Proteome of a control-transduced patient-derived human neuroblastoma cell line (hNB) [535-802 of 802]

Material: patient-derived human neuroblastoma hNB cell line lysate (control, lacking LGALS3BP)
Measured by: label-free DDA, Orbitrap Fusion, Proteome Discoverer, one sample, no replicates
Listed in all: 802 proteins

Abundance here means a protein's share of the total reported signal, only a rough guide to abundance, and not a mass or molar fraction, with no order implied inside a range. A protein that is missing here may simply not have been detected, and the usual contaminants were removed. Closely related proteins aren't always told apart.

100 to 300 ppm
AP2B1
ARPC1B
ARPC3
ATIC
CADM4
CFL2
CIRBP
DDX17
DLAT
DLD
DLST
ECHS1
EIF1AX
EIF3J
EIF4B
ENO3
FABP5
FN1
HK1
HYPK
IQGAP1
ME2
MRPL12
MTAP
MTPN
NANS
NUCB2
OXCT1
PDHA1
PNP
PPP3R1
PRDX3
PRKCSH
PSMD9
PSME3
RAB8B
RALA
RAP1A
RBM8A
RBMS1
RPL35A
RPL9
RPS23
RPS7
SH3GLB1
SNRPG
SNU13
SRSF7
STX12
TMOD3
TOMM22
TXNDC12
VAMP2
VAPB
YARS1

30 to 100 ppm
ABI1
ACTL6A
ACTR1A
AIMP1
AIP
AK1
AMPH
APEX1
APMAP
ARCN1
ARF4
ARFIP1
ARPC2
ATP2A2
ATP6V1A
BLMH
BRK1
BUB3
CAMK2D
CAPN2
CARHSP1
CARS1
CBX1
CD44
CHMP2B
CNPY2
COPS3
COPS5
COPZ1
CORO1C
CPNE3
CREB1
CRKL
CYRIB
DCTN1
DDX3X
DENR
DHCR24
DNAJA1
DNAJC19
DPP3
DYNC1H1
DYNC1I2
EDF1
EHD3
EIF1
EIF2S2
EIF2S3
EIF3A
EIF3F
EIF3I
EIF4G1
EIF6
ELAVL1
ENY2
ERP44
ETF1
FLNC
FUBP3
GET3
GLRX3
GNG5
GNS
GPD2
GPI
GSPT1
GSTA3
H2AC20
HADH
HADHB
HDLBP
HNRNPDL
HPCA
HSD17B4
IDE
IMPDH2
IPO5
KIF5B
LAMC1
LAMTOR1
LBH
LDLR
LETM1
LIN7C
LSM6
LSM8
MAGOH
MAP2
MAP2K1
MAP4
MAPK3
MAT2A
MCRIP1
MRC2
MYCBP
NAP1L4
NAPA
NARS1
NEDD4
NHERF1
NONO
NUCB1
NUDT21
NUP62
P4HA2
PABPN1
PACSIN2
PACSIN3
PAFAH1B1
PAFAH1B2
PAIP1
PARVA
PDCD10
PDCD6IP
PEPD
PEX19
PFDN4
PHB1
PHB2
PIR
PLOD1
PPIH
PPP1CB
PPP5C
PPP6C
PRKAR2A
PRMT1
PSMC5
PSMD1
PSMD11
PSMD2
PSMD8
PUF60
RAB23
RAB5B
RCN3
REXO2
RPL18
RPL18A
RPL22L1
RPL28
RPL32
RPN1
RPS27L
RSU1
RUVBL1
RUVBL2
SAR1A
SAR1B
SDHB
SELENBP1
SEPTIN9
SF3A1
SF3B2
SGTA
SLC25A4
SLC3A2
SMARCE1
SMNDC1
SNAP23
SNRNP70
SNRPB
SNRPB2
SNRPD1
SNX3
SNX6
SOX10
SOX2
SPAG9
STAM
SUGT1
TES
THBS1
THOP1
THRAP3
TOMM70
TSN
TUBB6
TUFM
TXNRD1
UBAP2L
UBL4A
UCHL3
UFD1
UGGT1
VAMP8
WASF2

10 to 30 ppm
AIFM1
ARF5
ATG3
DBN1
DLGAP4
EIF3H
EIF3L
EIF4G3
ENSA
GNG12
LPP
LUC7L2
MEGF10
MTDH
OLA1
PEX14
PIN4
POR
PSMA2
PSMC4
RAB1B
RBBP4
RTN4
SRSF6
TUBB3

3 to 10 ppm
TPD52